# Chlamydomonas reinhardtii CHLRE_08g367350v5 SET domain-containing protein

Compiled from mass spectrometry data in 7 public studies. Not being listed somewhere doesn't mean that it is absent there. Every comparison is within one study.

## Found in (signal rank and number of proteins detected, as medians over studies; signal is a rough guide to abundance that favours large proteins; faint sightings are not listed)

cultured cells — rank 2300 of 5300 (5 studies, 1300 to 3600)

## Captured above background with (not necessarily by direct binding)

HA-tagged uL5 pull-down (chloramphenicol) vs untagged control pull-down, in anti-HA pull-downs from Chlamydomonas reinhardtii cells: quantified only in uL5 chloramphenicol (n=3)
uL5c-HA pull-down vs untagged control, both at 25 °C, in anti-HA pull-downs of plastid ribosomes (uL5c-HA) from Chlamydomonas reinhardtii CC-1690 cells vs anti-HA pull-downs from Chlamydomonas reinhardtii CC-1690 cells without HA-tagged protein: quantified only in L5-HA 25C (n=3)
uL5c-HA pull-down vs untagged control, both after 15 min at 40 °C, in anti-HA pull-downs of plastid ribosomes (uL5c-HA) from Chlamydomonas reinhardtii CC-1690 cells vs anti-HA pull-downs from Chlamydomonas reinhardtii CC-1690 cells without HA-tagged protein: quantified only in L5-HA 15 min heat (n=3)
uL5c-HA pull-down vs untagged control, both after 180 min at 40 °C, in anti-HA pull-downs of plastid ribosomes (uL5c-HA) from Chlamydomonas reinhardtii CC-1690 cells vs anti-HA pull-downs from Chlamydomonas reinhardtii CC-1690 cells without HA-tagged protein: quantified only in L5-HA 180 min heat (n=3)